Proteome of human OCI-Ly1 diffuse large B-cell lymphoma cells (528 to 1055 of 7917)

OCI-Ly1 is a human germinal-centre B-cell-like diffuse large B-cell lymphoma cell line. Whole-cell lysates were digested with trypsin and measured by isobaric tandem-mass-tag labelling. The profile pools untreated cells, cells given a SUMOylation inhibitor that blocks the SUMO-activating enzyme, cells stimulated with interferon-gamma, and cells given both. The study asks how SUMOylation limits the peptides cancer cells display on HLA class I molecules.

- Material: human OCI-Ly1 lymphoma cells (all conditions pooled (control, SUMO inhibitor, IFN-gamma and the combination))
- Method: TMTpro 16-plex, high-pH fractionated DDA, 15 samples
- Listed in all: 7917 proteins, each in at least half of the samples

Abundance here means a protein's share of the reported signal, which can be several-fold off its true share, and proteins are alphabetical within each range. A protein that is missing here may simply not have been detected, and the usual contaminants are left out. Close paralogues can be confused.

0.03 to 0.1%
ACSL4 (Long-chain-fatty-acid--CoA ligase 4); ACTR2 (Actin-related protein 2); ADH5 (Alcohol dehydrogenase class-3); ADNP (Activity-dependent neuroprotector homeobox protein); AHCTF1 (Protein ELYS); AHSA1 (Activator of 90 kDa heat shock protein ATPase homolog 1); AIFM1 (Apoptosis-inducing factor 1, mitochondrial); AIMP1 (Aminoacyl tRNA synthase complex-interacting multifunctional protein 1); AIMP2 (Aminoacyl tRNA synthase complex-interacting multifunctional protein 2); AK2 (Adenylate kinase 2, mitochondrial).
ALDH5A1 (Succinate-semialdehyde dehydrogenase, mitochondrial); ALDH9A1 (4-trimethylaminobutyraldehyde dehydrogenase); ALDOC (Fructose-bisphosphate aldolase C); ANKFY1 (Rabankyrin-5); ANKHD1 (Ankyrin repeat and KH domain-containing protein 1); ANXA6 (Annexin A6); AP3B1 (AP-3 complex subunit beta-1); AQR (RNA helicase aquarius); ARCN1 (Coatomer subunit delta); ARFGEF2 (Brefeldin A-inhibited guanine nucleotide-exchange protein 2).
ARHGAP45 (Rho GTPase-activating protein 45); ARID1A (AT-rich interactive domain-containing protein 1A); ARPC1B (Actin related protein 2/3 complex subunit 1B); ARPC2 (Actin-related protein 2/3 complex subunit 2); ARPC5 (Actin-related protein 2/3 complex subunit 5); ATAD2 (ATPase family AAA domain-containing protein 2); ATP2A3 (Sarcoplasmic/endoplasmic reticulum calcium ATPase 3); ATP5PO (ATP synthase peripheral stalk subunit OSCP, mitochondrial); ATRX (Transcriptional regulator ATRX); BASP1 (Brain acid soluble protein 1).
BAZ1A (Bromodomain adjacent to zinc finger domain protein 1A); BCR (Breakpoint cluster region protein); BLMH (Bleomycin hydrolase); BMS1 (Ribosome biogenesis protein BMS1 homolog); BZW2 (eIF5-mimic protein 1); CALM3/CALM2/CALM1 (Calmodulin-3); CAMK2D (Calcium/calmodulin-dependent protein kinase type II subunit delta); CAPN1 (Calpain-1 catalytic subunit); CAPZA1 (F-actin-capping protein subunit alpha-1); CARS1 (Cysteine--tRNA ligase, cytoplasmic).
CBX5 (Chromobox protein homolog 5); CCAR2 (Cell cycle and apoptosis regulator protein 2); CCDC88B (Coiled-coil domain-containing protein 88B); CDC37 (Hsp90 co-chaperone Cdc37); CDC5L (Cell division cycle 5-like protein); CFL1 (Cofilin 1); CHMP4B (Charged multivesicular body protein 4b); CHORDC1 (Cysteine and histidine-rich domain-containing protein 1); CIP2A (Protein CIP2A); CLPX (ATP-dependent clpX-like chaperone, mitochondrial).
CMTR1 (Cap-specific mRNA (nucleoside-2'-O-)-methyltransferase 1); CNN2 (Calponin-2); CNTRL (Centriolin); COPS4 (COP9 signalosome complex subunit 4); CORO7 (Coronin-7); CPT2 (Carnitine O-palmitoyltransferase 2, mitochondrial); CTNNBL1 (Beta-catenin-like protein 1); CUL1 (Cullin-1); CUL2 (Cullin-2); CUL5 (Cullin-5).
CUX1 (Homeobox protein cut-like 1); CYRIB (CYFIP-related Rac1 interactor B); DAAM1 (Disheveled-associated activator of morphogenesis 1); DDX27 (Probable ATP-dependent RNA helicase DDX27); DDX42 (ATP-dependent RNA helicase DDX42); DECR1 (2,4-dienoyl-CoA reductase [(3E)-enoyl-CoA-producing], mitochondrial); DHX36 (ATP-dependent DNA/RNA helicase DHX36); DHX8 (ATP-dependent RNA helicase DHX8); DIS3 (Exosome complex exonuclease RRP44); DLAT (Dihydrolipoyllysine-residue acetyltransferase component of pyruvate dehydrogenase complex, mitochondrial).
DLST (Dihydrolipoyllysine-residue succinyltransferase component of 2-oxoglutarate dehydrogenase complex, mitochondrial); DPP3 (Dipeptidyl peptidase 3); DPYSL2 (Dihydropyrimidinase-related protein 2); DYNC1LI1 (Cytoplasmic dynein 1 light intermediate chain 1); EDC4 (Enhancer of mRNA-decapping protein 4); EHD4 (EH domain-containing protein 4); EIF2AK2 (Interferon-induced, double-stranded RNA-activated protein kinase); EIF2S1 (Eukaryotic translation initiation factor 2 subunit 1); EIF2S3/EIF2S3B (Eukaryotic translation initiation factor 2 subunit 3); EIF3E (Eukaryotic translation initiation factor 3 subunit E).
EIF3G (Eukaryotic translation initiation factor 3 subunit G); EIF4G3 (Eukaryotic translation initiation factor 4 gamma 3); ELAC2 (Zinc phosphodiesterase ELAC protein 2); EPB41 (Protein 4.1); ERBIN (Erbin); ERO1A (ERO1-like protein alpha); ERP29 (Endoplasmic reticulum resident protein 29); ETFA (Electron transfer flavoprotein subunit alpha, mitochondrial); ETFB (Electron transfer flavoprotein subunit beta); EXOSC10 (Exosome complex component 10).
FARSA (Phenylalanine--tRNA ligase alpha subunit); FARSB (Phenylalanine--tRNA ligase beta subunit); FBL (rRNA 2'-O-methyltransferase fibrillarin); FEN1 (Flap endonuclease 1); FH (Fumarate hydratase, mitochondrial); FKBP15 (FK506-binding protein 15); FLNA (Filamin-A); GAPVD1 (GTPase-activating protein and VPS9 domain-containing protein 1); GATAD2A (Transcriptional repressor p66-alpha); GEMIN5 (Gem-associated protein 5).
GLOD4 (Glyoxalase domain-containing protein 4); GLS (Glutaminase kidney isoform, mitochondrial); GRHPR (Glyoxylate reductase/hydroxypyruvate reductase); GRIPAP1 (GRIP1-associated protein 1); GSTK1 (Glutathione S-transferase kappa 1); HADH (Hydroxyacyl-coenzyme A dehydrogenase, mitochondrial); HADHB (Trifunctional enzyme subunit beta, mitochondrial); HDAC1 (Histone deacetylase 1); HDGF (Hepatoma-derived growth factor); HEATR5B (HEAT repeat-containing protein 5B).
HELZ2 (3'-5' exoribonuclease HELZ2); HERC2 (E3 ubiquitin-protein ligase HERC2); HLTF (Helicase-like transcription factor); HMCES (Abasic site processing protein HMCES); HMGB2 (High mobility group protein B2); HNRNPA3 (Heterogeneous nuclear ribonucleoprotein A3); HSD17B10 (3-hydroxyacyl-CoA dehydrogenase type-2); HSPA4L (Heat shock 70 kDa protein 4L); HTATSF1 (17S U2 SnRNP complex component HTATSF1); IARS2 (Isoleucine--tRNA ligase, mitochondrial).
IGF2R (Cation-independent mannose-6-phosphate receptor); IPO4 (Importin-4); IRAG2 (Inositol 1,4,5-triphosphate receptor associated 2); KIF4A (Chromosome-associated kinesin KIF4A); KIFC1 (Kinesin-like protein KIFC1); KMT2A (Histone-lysine N-methyltransferase 2A); KNL1 (Outer kinetochore KNL1 complex subunit KNL1); LETM1 (Mitochondrial proton/calcium exchanger protein); LMO7 (LIM domain only protein 7); LNPEP (Leucyl-cystinyl aminopeptidase).
LRRC40 (Leucine-rich repeat-containing protein 40); LRRC47 (Leucine-rich repeat-containing protein 47); LRRC59 (Leucine-rich repeat-containing protein 59); LRRFIP1 (Leucine-rich repeat flightless-interacting protein 1); LSS (Lanosterol synthase); LUC7L2 (Putative RNA-binding protein Luc7-like 2); MACROH2A1 (Core histone macro-H2A.1); MAPRE1 (Microtubule-associated protein RP/EB family member 1); ME2 (NAD-dependent malic enzyme, mitochondrial); MIF (Macrophage migration inhibitory factor).
MMUT (Methylmalonyl-CoA mutase, mitochondrial); MRE11 (Double-strand break repair protein MRE11); MTOR (Serine/threonine-protein kinase mTOR); MYO18A (Unconventional myosin-XVIIIa); MYO9B (Unconventional myosin-IXb); NAP1L1 (Nucleosome assembly protein 1-like 1); NCAPG (Condensin complex subunit 3); NCOR1 (Nuclear receptor corepressor 1); NFKB1 (Nuclear factor NF-kappa-B p105 subunit); NOP58 (Nucleolar protein 58).
NUP160 (Nuclear pore complex protein Nup160); OGDH (2-oxoglutarate dehydrogenase complex component E1); OSBPL3 (Oxysterol-binding protein-related protein 3); OXCT1 (Succinyl-CoA:3-ketoacid coenzyme A transferase 1, mitochondrial); PAICS (Bifunctional phosphoribosylaminoimidazole carboxylase/phosphoribosylaminoimidazole succinocarboxamide synthetase); PARP9 (Protein mono-ADP-ribosyltransferase PARP9); PCMT1 (Protein-L-isoaspartate(D-aspartate) O-methyltransferase); PDIA6 (Protein disulfide-isomerase A6); PFAS (Phosphoribosylformylglycinamidine synthase); PGM2 (Phosphopentomutase).
PHF3 (PHD finger protein 3); PI4KA (Phosphatidylinositol 4-kinase alpha); PIK3R4 (Phosphoinositide 3-kinase regulatory subunit 4); PITRM1 (Presequence protease, mitochondrial); PLIN3 (Perilipin-3); PNP (Purine nucleoside phosphorylase); PNPT1 (Polyribonucleotide nucleotidyltransferase 1, mitochondrial); POLD1 (DNA polymerase delta catalytic subunit); POLR1A (DNA-directed RNA polymerase I subunit RPA1); PPID (Peptidyl-prolyl cis-trans isomerase D).
PPP1CA (Serine/threonine-protein phosphatase PP1-alpha catalytic subunit); PPP1R12A (Protein phosphatase 1 regulatory subunit 12A); PPP1R7 (Protein phosphatase 1 regulatory subunit 7); PPP6R3 (Serine/threonine-protein phosphatase 6 regulatory subunit 3); PRDX3 (Thioredoxin-dependent peroxide reductase, mitochondrial); PRMT1 (Protein arginine N-methyltransferase 1); PRMT5 (Protein arginine N-methyltransferase 5); PRPF3 (U4/U6 small nuclear ribonucleoprotein Prp3); PRPF40A (Pre-mRNA-processing factor 40 homolog A); PRRC2B (Protein PRRC2B).
PSMC4 (26S proteasome regulatory subunit 6B); PSMC6 (26S proteasome regulatory subunit 10B); PSMD12 (26S proteasome non-ATPase regulatory subunit 12); PSMD5 (26S proteasome non-ATPase regulatory subunit 5); PSME4 (Proteasome activator complex subunit 4); PTCD1 (Pentatricopeptide repeat-containing protein 1, mitochondrial); PTMA (Prothymosin alpha); PTPN11 (Tyrosine-protein phosphatase non-receptor type 11); PTPN23 (Tyrosine-protein phosphatase non-receptor type 23); RAB3GAP1 (Rab3 GTPase-activating protein catalytic subunit).
RAB7A (Ras-related protein Rab-7a); RABEP1 (Rab GTPase-binding effector protein 1); RAD23B (UV excision repair protein RAD23 homolog B); RAN (GTP-binding nuclear protein Ran); RAP1GDS1 (Rap1 GTPase-GDP dissociation stimulator 1); RBM39 (RNA-binding protein 39); RCC1 (Regulator of chromosome condensation); RO60 (RNA-binding protein RO60); RPAP3 (RNA polymerase II-associated protein 3); RPL7 (Large ribosomal subunit protein uL30).
RPL7A (Large ribosomal subunit protein eL8); RPLP1 (Large ribosomal subunit protein P1); RPLP2 (Large ribosomal subunit protein P2); RPS15 (Small ribosomal subunit protein uS19); RPS19 (Small ribosomal subunit protein eS19); RPS2 (Small ribosomal subunit protein uS5); RPS27A (Ubiquitin-ribosomal protein eS31 fusion protein); RPS3 (Small ribosomal subunit protein uS3); RPS3A (Small ribosomal subunit protein eS1); RPS6 (Small ribosomal subunit protein eS6).
RPS6KA1 (Ribosomal protein S6 kinase alpha-1); RPS9 (Small ribosomal subunit protein uS4); RPSA/RPSA2 (Small ribosomal subunit protein uS2); RRM2 (Ribonucleoside-diphosphate reductase subunit M2); RTRAF (RNA transcription, translation and transport factor protein); SART1 (U4/U6.U5 tri-snRNP-associated protein 1); SART3 (Spliceosome associated factor 3, U4/U6 recycling protein); SCFD1 (Sec1 family domain-containing protein 1); SEC23B (Protein transport protein Sec23B); SEPTIN6 (Septin-6).
SERPINB9 (Serpin B9); SETD2 (Histone-lysine N-methyltransferase SETD2); SF3A3 (Splicing factor 3A subunit 3); SKIC3 (Superkiller complex protein 3); SLC25A5 (ADP/ATP translocase 2); SLK (STE20-like serine/threonine-protein kinase); SMG1 (Serine/threonine-protein kinase SMG1); SMU1 (WD40 repeat-containing protein SMU1); SNRPB2 (U2 small nuclear ribonucleoprotein B''); SORL1 (Sortilin-related receptor).
SPAG9 (C-Jun-amino-terminal kinase-interacting protein 4); SRI (Sorcin); SRPRA (Signal recognition particle receptor subunit alpha); SSRP1 (FACT complex subunit SSRP1); STAU1 (Double-stranded RNA-binding protein Staufen homolog 1); STK10 (Serine/threonine-protein kinase 10); STRAP (Serine-threonine kinase receptor-associated protein); SUGP2 (SURP and G-patch domain-containing protein 2); TARS1 (Threonine--tRNA ligase 1, cytoplasmic); TAX1BP1 (Tax1-binding protein 1).
TBCE (Tubulin-specific chaperone E); TDRD7 (Tudor domain-containing protein 7); TES (Testin); TIMM44 (Mitochondrial import inner membrane translocase subunit TIM44); TMPO (Lamina-associated polypeptide 2, isoform alpha); TNRC6B (Trinucleotide repeat-containing gene 6B protein); TPM3 (Tropomyosin alpha-3 chain); TTC1 (Tetratricopeptide repeat protein 1); U2AF2 (Splicing factor U2AF 65 kDa subunit); U2SURP (U2 snRNP-associated SURP motif-containing protein).
UBE2O ((E3-independent) E2 ubiquitin-conjugating enzyme); UCHL3 (Ubiquitin carboxyl-terminal hydrolase isozyme L3); UQCRC1 (Cytochrome b-c1 complex subunit 1, mitochondrial); URB1 (Nucleolar pre-ribosomal-associated protein 1); USP24 (Ubiquitin carboxyl-terminal hydrolase 24); UTRN (Utrophin); VAV1 (Proto-oncogene vav); VBP1 (Prefoldin subunit 3); VPS35 (Vacuolar protein sorting-associated protein 35); VWA8 (von Willebrand factor A domain-containing protein 8).
WDHD1 (WD repeat and HMG-box DNA-binding protein 1); WDR1 (WD repeat-containing protein 1); WDR33 (pre-mRNA 3' end processing protein WDR33); WDR36 (WD repeat-containing protein 36); XPNPEP1 (Xaa-Pro aminopeptidase 1); XPO5 (Exportin-5); YWHAG (14-3-3 protein gamma); ZC3HAV1 (Zinc finger CCCH-type containing, antiviral 1); ZFR (Zinc finger RNA-binding protein); ZW10 (Centromere/kinetochore protein zw10 homolog).
ZZEF1 (Zinc finger ZZ-type and EF-hand domain-containing protein 1).

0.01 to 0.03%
ABR (Active breakpoint cluster region-related protein); ACAA2 (3-ketoacyl-CoA thiolase, mitochondrial); ACADVL (Very long-chain specific acyl-CoA dehydrogenase, mitochondrial); ACAP2 (Arf-GAP with coiled-coil, ANK repeat and PH domain-containing protein 2); ACTL6A (Actin-like protein 6A); AK3 (GTP:AMP phosphotransferase AK3, mitochondrial); AKR1B1 (Aldo-keto reductase family 1 member B1); ALDH18A1 (Delta-1-pyrroline-5-carboxylate synthase); ANLN (Anillin); ANP32B (Acidic leucine-rich nuclear phosphoprotein 32 family member B); AP1G1 (AP-1 complex subunit gamma-1); AP2A2 (AP-2 complex subunit alpha-2); APBB1IP (Amyloid beta A4 precursor protein-binding family B member 1-interacting protein); API5 (Apoptosis inhibitor 5); ARF5 (ADP-ribosylation factor 5); ARHGAP25 (Rho GTPase-activating protein 25); ARHGEF2 (Rho guanine nucleotide exchange factor 2); ATP13A1 (Endoplasmic reticulum transmembrane helix translocase); ATP1B3 (Sodium/potassium-transporting ATPase subunit beta-3); ATP5PD (ATP synthase peripheral stalk subunit d, mitochondrial).
ATP6V1C1 (V-type proton ATPase subunit C 1); ATR (Serine/threonine-protein kinase ATR); BCCIP (BRCA2 and CDKN1A-interacting protein); BICD2 (Protein bicaudal D homolog 2); BTF3 (Transcription factor BTF3); BTK (Tyrosine-protein kinase BTK); BUB1B (Mitotic checkpoint serine/threonine-protein kinase BUB1 beta); CAB39 (Calcium-binding protein 39); CC2D1A (Coiled-coil and C2 domain-containing protein 1A); CCDC47 (PAT complex subunit CCDC47); CCDC88C (Protein Daple); CD74 (HLA class II histocompatibility antigen gamma chain); CDC40 (Pre-mRNA-processing factor 17); CDC73 (Parafibromin); CDK1 (Cyclin-dependent kinase 1); CDK11B/CDK11A (Cyclin-dependent kinase 11B); CEBPZ (CCAAT/enhancer-binding protein zeta); CHD3 (Chromodomain-helicase-DNA-binding protein 3); CHD8 (Chromodomain-helicase-DNA-binding protein 8); CHERP (Calcium homeostasis endoplasmic reticulum protein).
CNBP (CCHC-type zinc finger nucleic acid binding protein); CNP (2',3'-cyclic-nucleotide 3'-phosphodiesterase); CPNE3 (Copine-3); CPSF2 (Cleavage and polyadenylation specificity factor subunit 2); CPSF3 (Cleavage and polyadenylation specificity factor subunit 3); CTPS1 (CTP synthase 1); CTR9 (RNA polymerase-associated protein CTR9 homolog); DDX24 (ATP-dependent RNA helicase DDX24); DDX50 (ATP-dependent RNA helicase DDX50); DGKA (Diacylglycerol kinase alpha); DHX29 (ATP-dependent RNA helicase DHX29); DHX37 (Probable ATP-dependent RNA helicase DHX37); DLD (Dihydrolipoyl dehydrogenase, mitochondrial); DNAJB1 (DnaJ homolog subfamily B member 1); DNAJC8 (DnaJ homolog subfamily C member 8); EFL1 (Elongation factor-like GTPase 1); EIF3L (Eukaryotic translation initiation factor 3 subunit L); EIF3M (Eukaryotic translation initiation factor 3 subunit M); ELAVL1 (ELAV-like protein 1); ELP1 (Elongator complex protein 1).
EP400 (E1A-binding protein p400); EXOC2 (Exocyst complex component 2); FAF1 (FAS-associated factor 1); FAM120A (Constitutive coactivator of PPAR-gamma-like protein 1); FERMT3 (Fermitin family homolog 3); FUBP3 (Far upstream element-binding protein 3); G6PD (Glucose-6-phosphate 1-dehydrogenase); GBF1 (Golgi-specific brefeldin A-resistance guanine nucleotide exchange factor 1); GFPT1 (Glutamine--fructose-6-phosphate aminotransferase [isomerizing] 1); GIGYF2 (GRB10-interacting GYF protein 2); GLO1 (Lactoylglutathione lyase); GLRX3 (Glutaredoxin-3); GNL3 (Guanine nucleotide-binding protein-like 3); GSS (Glutathione synthetase); H3BN98 (40S ribosomal protein S15a); HARS1 (Histidine--tRNA ligase, cytoplasmic); HNRNPAB (Heterogeneous nuclear ribonucleoprotein A/B); HNRNPF (Heterogeneous nuclear ribonucleoprotein F); HSDL2 (Hydroxysteroid dehydrogenase-like protein 2); HSPA14 (Heat shock 70 kDa protein 14).
HTT (Huntingtin); IFI35 (Interferon-induced 35 kDa protein); IFIT1 (Antiviral innate immune response effector IFIT1); INTS1 (Integrator complex subunit 1); IPO7 (Importin-7); IPO9 (Importin-9); ITPR2 (Inositol 1,4,5-trisphosphate-gated calcium channel ITPR2); JAK1 (Tyrosine-protein kinase JAK1); JMJD1C (Probable JmjC domain-containing histone demethylation protein 2C); KIF23 (Kinesin-like protein KIF23); KMT2C (Histone-lysine N-methyltransferase 2C); KPNA2 (Importin subunit alpha-1); KRIT1 (Krev interaction trapped protein 1); LIG3 (DNA ligase 3); LTN1 (E3 ubiquitin-protein ligase listerin); MANF (Mesencephalic astrocyte-derived neurotrophic factor); MAP2K2 (Dual specificity mitogen-activated protein kinase kinase 2); MAP4K4 (non-specific serine/threonine protein kinase); MAPK1 (Mitogen-activated protein kinase 1); MICAL3 ([F-actin]-monooxygenase MICAL3).
MOB4 (MOB-like protein phocein); MORC3 (MORC family CW-type zinc finger protein 3); MOV10 (Helicase MOV-10); MPRIP (Myosin phosphatase Rho-interacting protein); MRPS9 (Small ribosomal subunit protein uS9m); MRTO4 (mRNA turnover protein 4 homolog); MTA1 (Metastasis-associated protein MTA1); MTAP (S-methyl-5'-thioadenosine phosphorylase); MTCL1 (Microtubule cross-linking factor 1); MYL12A/MYL12B (Myosin regulatory light chain 12A); MYO1E (Unconventional myosin-Ie); NAA25 (N-alpha-acetyltransferase 25, NatB auxiliary subunit); NAPG (Gamma-soluble NSF attachment protein); NARS1 (Asparagine--tRNA ligase, cytoplasmic); NBAS (NBAS subunit of NRZ tethering complex); NCAPD3 (Condensin-2 complex subunit D3); NCAPH (Condensin complex subunit 2); NCKAP1L (Nck-associated protein 1-like); NDC80 (Kinetochore protein NDC80 homolog); NEK9 (Serine/threonine-protein kinase Nek9).
NEMF (Ribosome quality control complex subunit NEMF); NIT2 (Omega-amidase NIT2); NMI (N-myc-interactor); NOLC1 (Nucleolar and coiled-body phosphoprotein 1); NOP2 (28S rRNA (cytosine(4447)-C(5))-methyltransferase); NOP56 (Nucleolar protein 56); NUP107 (Nuclear pore complex protein Nup107); NUP155 (Nuclear pore complex protein Nup155); NUP50 (Nuclear pore complex protein Nup50); NUP54 (Nucleoporin p54); NVL (Nuclear valosin-containing protein-like); OGA (Protein O-GlcNAcase); PAF1 (RNA polymerase II-associated factor 1 homolog); PAFAH1B1 (Platelet-activating factor acetylhydrolase IB subunit beta); PALM2AKAP2 (PALM2-AKAP2 fusion protein); PARN (Poly(A)-specific ribonuclease PARN); PCBP2 (Poly(rC)-binding protein 2); PCK2 (Phosphoenolpyruvate carboxykinase [GTP], mitochondrial); PCM1 (Pericentriolar material 1 protein); PDHB (Pyruvate dehydrogenase E1 component subunit beta, mitochondrial).
PES1 (Pescadillo homolog); PFKM (ATP-dependent 6-phosphofructokinase, muscle type); PGAM1 (Phosphoglycerate mutase 1); PHIP (PH-interacting protein); PIK3C3 (Phosphatidylinositol 3-kinase catalytic subunit type 3); PLEKHA2 (Pleckstrin homology domain containing A2); PML (Protein PML); PNN (Pinin); POLE (DNA polymerase epsilon catalytic subunit A); POLR1B (DNA-directed RNA polymerase I subunit RPA2); PPAT (Amidophosphoribosyltransferase); PPFIA1 (Liprin-alpha-1); PPIF (Peptidyl-prolyl cis-trans isomerase F, mitochondrial); PPM1G (Protein phosphatase 1G); PPP2R1B (Serine/threonine-protein phosphatase 2A 65 kDa regulatory subunit A beta isoform); PPP3CA (Protein phosphatase 3 catalytic subunit alpha); PPP4R3A (Serine/threonine-protein phosphatase 4 regulatory subunit 3A); PPP6R1 (Serine/threonine-protein phosphatase 6 regulatory subunit 1); PRDX2 (Peroxiredoxin-2); PRDX5 (Peroxiredoxin-5, mitochondrial).
PRKAR1A (cAMP-dependent protein kinase type I-alpha regulatory subunit); PRP4K (Serine/threonine-protein kinase PRP4 homolog); PSAT1 (Phosphoserine aminotransferase); PSMA5 (Proteasome subunit alpha type-5); PSMB1 (Proteasome subunit beta type-1); PSMD6 (26S proteasome non-ATPase regulatory subunit 6); PSME3 (Proteasome activator complex subunit 3); PTCD3 (Small ribosomal subunit protein mS39); PTK2B (Protein-tyrosine kinase 2-beta); PTPRJ (Receptor-type tyrosine-protein phosphatase eta); RAB14 (Ras-related protein Rab-14); RAB2A (Ras-related protein Rab-2A); RAD21 (Double-strand-break repair protein rad21 homolog); RAP1B/RAP1BL (Ras-related protein Rap-1b); RASAL1 (RasGAP-activating-like protein 1); RBBP6 (E3 ubiquitin-protein ligase RBBP6); RBM12 (RNA-binding protein 12); RBM27 (RNA-binding protein 27); RBM5 (RNA-binding protein 5); RBM6 (RNA-binding protein 6).
RFC5 (Replication factor C subunit 5); RNF40 (E3 ubiquitin-protein ligase BRE1B); RNH1 (Ribonuclease inhibitor); RPL10 (Large ribosomal subunit protein uL16); RPL31 (Large ribosomal subunit protein eL31); RPL9 (Large ribosomal subunit protein uL6); RPS18 (Small ribosomal subunit protein uS13); RPS5 (Small ribosomal subunit protein uS7); RRP12 (RRP12-like protein); RSF1 (Remodeling and spacing factor 1); RTF1 (RNA polymerase-associated protein RTF1 homolog); RUFY1 (RUN and FYVE domain-containing protein 1); SAMHD1 (Deoxynucleoside triphosphate triphosphohydrolase SAMHD1); SBDS (Ribosome maturation protein SBDS); SBNO1 (Protein strawberry notch homolog 1); SCP2 (Sterol carrier protein 2); SCRIB (Protein scribble homolog); SDHA (Succinate dehydrogenase [ubiquinone] flavoprotein subunit, mitochondrial); SEC23IP (SEC23-interacting protein); SEC63 (Translocation protein SEC63 homolog).
SEPTIN2 (Septin-2); SKIC2 (Superkiller complex protein 2); SKP1 (S-phase kinase-associated protein 1); SLC25A13 (Electrogenic aspartate/glutamate antiporter SLC25A13, mitochondrial); SLC25A3 (Solute carrier family 25 member 3); SLC3A2 (Amino acid transporter heavy chain SLC3A2); SLC4A1AP (Kanadaptin); SLTM (SAFB-like transcription modulator); SMARCD2 (SWI/SNF-related matrix-associated actin-dependent regulator of chromatin subfamily D member 2); SMC5 (Structural maintenance of chromosomes protein 5); SMC6 (Structural maintenance of chromosomes protein 6); SMN1 (Survival motor neuron protein); SNX2 (Sorting nexin-2); SRP68 (Signal recognition particle subunit SRP68); SRP72 (Signal recognition particle subunit SRP72); SRRM2 (Serine/arginine repetitive matrix protein 2); ST14 (Suppressor of tumorigenicity 14 protein); STAG2 (Cohesin subunit SA-2); STAU2 (Double-stranded RNA-binding protein Staufen homolog 2); STK4 (Serine/threonine-protein kinase 4).
SUCLA2 (Succinate--CoA ligase [ADP-forming] subunit beta, mitochondrial); SUCLG2 (Succinate--CoA ligase [GDP-forming] subunit beta, mitochondrial); SUGT1 (Protein SGT1 homolog); SUPV3L1 (ATP-dependent RNA helicase SUPV3L1, mitochondrial); TAF15 (TATA-binding protein-associated factor 2N); TASOR (Protein TASOR); TMF1 (TATA element modulatory factor); TMOD3 (Tropomodulin-3); TNPO3 (Transportin-3); TRMT10C (tRNA methyltransferase 10 homolog C); TUBB4B (Tubulin beta-4B chain); TXLNA (Alpha-taxilin); TXNL1 (Thioredoxin-like protein 1); UBE3A (Ubiquitin-protein ligase E3A); UBQLN2 (Ubiquilin-2); UCHL5 (Ubiquitin carboxyl-terminal hydrolase); UFL1 (E3 UFM1-protein ligase 1); UHRF1 (E3 ubiquitin-protein ligase UHRF1); UPF2 (Regulator of nonsense transcripts 2); UQCRC2 (Cytochrome b-c1 complex subunit 2, mitochondrial).
URB2 (Unhealthy ribosome biogenesis protein 2 homolog); USP13 (Ubiquitin carboxyl-terminal hydrolase 13); USP14 (Ubiquitin carboxyl-terminal hydrolase 14); USP15 (Ubiquitin carboxyl-terminal hydrolase 15); USP34 (Ubiquitin carboxyl-terminal hydrolase 34); USP47 (Ubiquitin carboxyl-terminal hydrolase 47); VCPIP1 (Deubiquitinating protein VCPIP1); VIRMA (Protein virilizer homolog); WAPL (Wings apart-like protein homolog); WBP11 (WW domain-binding protein 11); WNK1 (Serine/threonine-protein kinase WNK1); XPOT (Exportin-T); YTHDC2 (3'-5' RNA helicase YTHDC2); YTHDF2 (YTH domain-containing family protein 2); YWHAB (14-3-3 protein beta/alpha); ZC3H4 (Zinc finger CCCH domain-containing protein 4); ZHX2 (Zinc fingers and homeoboxes protein 2).